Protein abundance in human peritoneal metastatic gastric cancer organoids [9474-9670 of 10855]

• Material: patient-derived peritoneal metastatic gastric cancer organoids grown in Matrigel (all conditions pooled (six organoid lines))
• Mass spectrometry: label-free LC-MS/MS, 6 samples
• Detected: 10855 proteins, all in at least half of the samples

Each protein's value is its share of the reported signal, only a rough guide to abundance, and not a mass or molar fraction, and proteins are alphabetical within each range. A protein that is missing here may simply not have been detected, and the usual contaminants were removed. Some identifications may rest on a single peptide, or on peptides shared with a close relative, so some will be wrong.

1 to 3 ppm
• ACBD4 (Acyl-CoA-binding domain-containing protein 4)
• ACCS (1-aminocyclopropane-1-carboxylate synthase-like protein 1)
• ADAT1 (tRNA-specific adenosine deaminase 1)
• AHRR (Aryl hydrocarbon receptor repressor)
• ALKBH8 (tRNA (carboxymethyluridine(34)-5-O)-methyltransferase ALKBH8)
• ALPK1 (Alpha-protein kinase 1)
• ANKS6 (Ankyrin repeat and SAM domain-containing protein 6)
• ARSB (Arylsulfatase B)
• ARV1 (Protein ARV1)
• ASB15 (Ankyrin repeat and SOCS box protein 15)
• ASB7 (Ankyrin repeat and SOCS box protein 7)
• ATP1A3 (Sodium/potassium-transporting ATPase subunit alpha-3)
• B3GALNT1 (UDP-GalNAc:beta-1,3-N-acetylgalactosaminyltransferase 1)
• B9D2 (B9 domain-containing protein 2)
• BCDIN3D (RNA 5'-monophosphate methyltransferase)
• BCL2L11 (Bcl-2-like protein 11)
• BFAR (Bifunctional apoptosis regulator)
• BNIP3 (BCL2/adenovirus E1B 19 kDa protein-interacting protein 3)
• BST1 (ADP-ribosyl cyclase/cyclic ADP-ribose hydrolase 2)
• C14orf93 (Uncharacterized protein C14orf93)
• C2CD3 (C2 domain-containing protein 3)
• C2orf68 (UPF0561 protein C2orf68)
• C9orf40 (Uncharacterized protein C9orf40)
• CA3 (Carbonic anhydrase 3)
• CCDC32 (Coiled-coil domain-containing protein 32)
• CCDC66 (Coiled-coil domain-containing protein 66)
• CCDC92 (Coiled-coil domain-containing protein 92)
• CCN1 (CCN family member 1)
• CCND3 (G1/S-specific cyclin-D3)
• CCR6 (C-C chemokine receptor type 6)
• CD14 (Monocyte differentiation antigen CD14)
• CEACAM21 (Cell adhesion molecule CEACAM21)
• CENPP (Centromere protein P)
• CEP104 (Centrosomal protein of 104 kDa)
• CEP295 (Centrosomal protein of 295 kDa)
• CEP95 (Centrosomal protein of 95 kDa)
• CLDN11 (Claudin-11)
• CNTNAP1 (Contactin-associated protein 1)
• CPE (Carboxypeptidase E)
• CPLX1 (Complexin-1)
• CPNE8 (Copine-8)
• CUEDC1 (CUE domain-containing protein 1)
• DAPK2 (Death-associated protein kinase 2)
• DCAF15 (DDB1- and CUL4-associated factor 15)
• DEAF1 (Deformed epidermal autoregulatory factor 1 homolog)
• DESI2 (Deubiquitinase DESI2)
• DNAH5 (Dynein axonemal heavy chain 5)
• DNAJC18 (DnaJ homolog subfamily C member 18)
• EGR1 (Early growth response protein 1)
• ELL3 (RNA polymerase II elongation factor ELL3)
• ENKD1 (Enkurin domain-containing protein 1)
• EOLA1/EOLA2 (Protein EOLA1)
• FAM219A (Protein FAM219A)
• FAM43A (Protein FAM43A)
• FANCA (Fanconi anemia group A protein)
• FAT4 (Protocadherin Fat 4)
• FBLN7 (Fibulin-7)
• FBXL17 (F-box/LRR-repeat protein 17)
• FLYWCH1 (FLYWCH-type zinc finger-containing protein 1)
• FOXO1 (Forkhead box protein O1)
• FURIN (Furin)
• GAS2 (Growth arrest-specific protein 2)
• GCNT4 (Beta-1,3-galactosyl-O-glycosyl-glycoprotein beta-1,6-N-acetylglucosaminyltransferase 4)
• GJB2 (Gap junction beta-2 protein)
• GJB3 (Gap junction beta-3 protein)
• GPANK1 (G patch domain and ankyrin repeat-containing protein 1)
• GRIA3 (Glutamate receptor 3)
• GRIN2A (Glutamate receptor ionotropic, NMDA 2A)
• GSAP (Gamma-secretase-activating protein)
• GTF3A (Transcription factor IIIA)
• HDAC11 (Histone deacetylase 11)
• HERC3 (Probable E3 ubiquitin-protein ligase HERC3)
• HEXIM2 (Protein HEXIM2)
• HYAL2 (Hyaluronidase-2)
• IFFO2 (Intermediate filament family orphan 2)
• IFT46 (Intraflagellar transport protein 46 homolog)
• IFT80 (Intraflagellar transport protein 80 homolog)
• ILDR1 (Immunoglobulin-like domain-containing receptor 1)
• INTS6L (Integrator complex subunit 6-like)
• IPMK (Inositol polyphosphate multikinase)
• KBTBD8 (Kelch repeat and BTB domain-containing protein 8)
• KDM7A (Lysine-specific demethylase 7A)
• KIAA1958 (Uncharacterized protein KIAA1958)
• KLHL12 (Kelch-like protein 12)
• LACC1 (Purine nucleoside phosphorylase LACC1)
• LIF (Leukemia inhibitory factor)
• LIPC (Hepatic triacylglycerol lipase)
• LRRC28 (Leucine-rich repeat-containing protein 28)
• LTBP4 (Latent-transforming growth factor beta-binding protein 4)
• MAGIX (PDZ domain-containing protein MAGIX)
• MAP4K2 (Mitogen-activated protein kinase kinase kinase kinase 2)
• MCM9 (DNA helicase MCM9)
• MFSD4B (Sodium-dependent glucose transporter 1)
• MGAT4A (Alpha-1,3-mannosyl-glycoprotein 4-beta-N-acetylglucosaminyltransferase A)
• MIEF2 (Mitochondrial dynamics protein MID49)
• MKS1 (Tectonic-like complex member MKS1)
• MLLT3 (Protein AF-9)
• MNX1 (Motor neuron and pancreas homeobox protein 1)
• MOB3C (MOB kinase activator 3C)
• MSTN (Growth/differentiation factor 8)
• N4BP2 (NEDD4-binding protein 2)
• NAP1L5 (Nucleosome assembly protein 1-like 5)
• NELL1 (Protein kinase C-binding protein NELL1)
• NEU3 (Sialidase-3)
• NFE2L1 (Endoplasmic reticulum membrane sensor NFE2L1)
• NPC1L1 (NPC1-like intracellular cholesterol transporter 1)
• NPHP4 (Nephrocystin-4)
• NRIP1 (Nuclear receptor-interacting protein 1)
• NTAN1 (Protein N-terminal asparagine amidohydrolase)
• NYNRIN (Protein NYNRIN)
• PCMTD2 (Protein-L-isoaspartate O-methyltransferase domain-containing protein 2)
• PDE1B (Dual specificity calcium/calmodulin-dependent 3',5'-cyclic nucleotide phosphodiesterase 1B)
• PEMT (Phosphatidylethanolamine N-methyltransferase)
• PIGV (GPI alpha-1,6-mannosyltransferase 2)
• PKD2 (Polycystin-2)
• PKN3 (Serine/threonine-protein kinase N3)
• PLCE1 (1-phosphatidylinositol 4,5-bisphosphate phosphodiesterase epsilon-1)
• PLEKHB1 (Pleckstrin homology domain-containing family B member 1)
• PLEKHH2 (Pleckstrin homology domain-containing family H member 2)
• PLEKHS1 (Pleckstrin homology domain-containing family S member 1)
• PPM1D (Protein phosphatase 1D)
• PPM1E (Protein phosphatase 1E)
• PRDM15 (PR domain zinc finger protein 15)
• PTGS2 (Prostaglandin G/H synthase 2)
• PTPRN2 (Receptor-type tyrosine-protein phosphatase N2)
• RASSF4 (Ras association domain-containing protein 4)
• RBPMS2 (RNA-binding protein with multiple splicing 2)
• RCOR2 (REST corepressor 2)
• RDH12 (Retinol dehydrogenase 12)
• RGS18 (Regulator of G-protein signaling 18)
• RNF4 (E3 ubiquitin-protein ligase RNF4)
• RPGR (X-linked retinitis pigmentosa GTPase regulator)
• RTN2 (Reticulon-2)
• SARDH (Sarcosine dehydrogenase, mitochondrial)
• SEMA7A (Semaphorin-7A)
• SENP5 (Sentrin-specific protease 5)
• SHQ1 (Protein SHQ1 homolog)
• SLC25A35 (Solute carrier family 25 member 35)
• SLC39A3 (Zinc transporter ZIP3)
• SLC41A2 (Solute carrier family 41 member 2)
• SLC4A11 (Solute carrier family 4 member 11)
• SLC50A1 (Sugar transporter SWEET1)
• SLC6A20 (Sodium- and chloride-dependent transporter XTRP3)
• SNAPC2 (snRNA-activating protein complex subunit 2)
• SNRNP25 (U11/U12 small nuclear ribonucleoprotein 25 kDa protein)
• SNTG1 (Gamma-1-syntrophin)
• SOX5 (Transcription factor SOX-5)
• SPON1 (Spondin-1)
• SPRED2 (Sprouty-related, EVH1 domain-containing protein 2)
• STARD4 (StAR-related lipid transfer protein 4)
• STARD5 (StAR-related lipid transfer protein 5)
• STYX (Serine/threonine/tyrosine-interacting protein)
• SUPT3H (Transcription initiation protein SPT3 homolog)
• SYNPO (Synaptopodin)
• TAF1B (TATA box-binding protein-associated factor RNA polymerase I subunit B)
• TAF1C (TATA box-binding protein-associated factor RNA polymerase I subunit C)
• TCEANC2 (Transcription elongation factor A N-terminal and central domain-containing protein 2)
• TEF (Thyrotroph embryonic factor)
• THBD (Thrombomodulin)
• TLCD4 (TLC domain-containing protein 4)
• TLL2 (Tolloid-like protein 2)
• TMEM17 (Transmembrane protein 17)
• TNFRSF1A (Tumor necrosis factor receptor superfamily member 1A)
• TOMM6 (Mitochondrial import receptor subunit TOM6 homolog)
• TOP1MT (DNA topoisomerase I, mitochondrial)
• TOPORS (E3 ubiquitin-protein ligase Topors)
• TOX3 (TOX high mobility group box family member 3)
• TPCN2 (Two pore channel protein 2)
• TPRA1 (Transmembrane protein adipocyte-associated 1)
• TRIM8 (E3 ubiquitin-protein ligase TRIM8)
• TRPV2 (Transient receptor potential cation channel subfamily V member 2)
• TSTD2 (Thiosulfate sulfurtransferase/rhodanese-like domain-containing protein 2)
• TTC8 (Tetratricopeptide repeat protein 8)
• TUBB4A (Tubulin beta-4A chain)
• UBC (Polyubiquitin-C)
• UBXN8 (UBX domain-containing protein 8)
• UVSSA (UV-stimulated scaffold protein A)
• VAMP5 (Vesicle-associated membrane protein 5)
• WHAMM (WASP homolog-associated protein with actin, membranes and microtubules)
• XRCC3 (DNA repair protein XRCC3)
• ZBED4 (Zinc finger BED domain-containing protein 4)
• ZC3H10 (Zinc finger CCCH domain-containing protein 10)
• ZC3H6 (Zinc finger CCCH domain-containing protein 6)
• ZDHHC16 (Palmitoyltransferase ZDHHC16)
• ZDHHC24 (Probable palmitoyltransferase ZDHHC24)
• ZFHX3 (Zinc finger homeobox protein 3)
• ZFP30 (Zinc finger protein 30 homolog)
• ZKSCAN4 (Zinc finger protein with KRAB and SCAN domains 4)
• ZKSCAN8 (Zinc finger protein with KRAB and SCAN domains 8)
• ZNF175 (Zinc finger protein 175)
• ZNF395 (Zinc finger protein 395)
• ZNF518A (Zinc finger protein 518A)
• ZNF551 (Zinc finger protein 551)
• ZNF608 (Zinc finger protein 608)
• ZNF652 (Zinc finger protein 652)
• ZNF66 (Zinc finger protein 66)
• ZSCAN29 (Zinc finger and SCAN domain-containing protein 29)